Title: Tyrosine phosphorylation in imatinib-resistant K562-derived leukemia cells with and without imatinib

ImR cells were derived from the chronic myeloid leukemia line K562 by six months of selection in rising imatinib concentrations, and they normally grow in the drug. For this comparison, resistant cells were grown with imatinib or drug-free after a three-day washout. Phosphotyrosine peptides were enriched with an engineered SH2 domain and quantified with isobaric tags.

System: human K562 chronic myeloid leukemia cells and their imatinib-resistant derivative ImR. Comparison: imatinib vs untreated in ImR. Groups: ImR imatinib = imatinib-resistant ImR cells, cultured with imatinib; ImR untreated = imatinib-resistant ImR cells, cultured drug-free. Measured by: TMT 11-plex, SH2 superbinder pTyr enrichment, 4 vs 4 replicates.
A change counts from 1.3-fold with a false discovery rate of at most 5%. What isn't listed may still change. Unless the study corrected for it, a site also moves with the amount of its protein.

Of 1025 phosphorylation sites tested, none was higher and 1 lower in “ImR imatinib” than in “ImR untreated”.

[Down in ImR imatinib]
- STAT5A Y682, Signal transducer and activator of transcription 5A [P42229] | 6.2-fold, q=0.02

The STAT5A Y682 site fell 6.2-fold in the presence of imatinib. This suggests the drug still reaches part of BCR-ABL's downstream signalling in these resistant cells.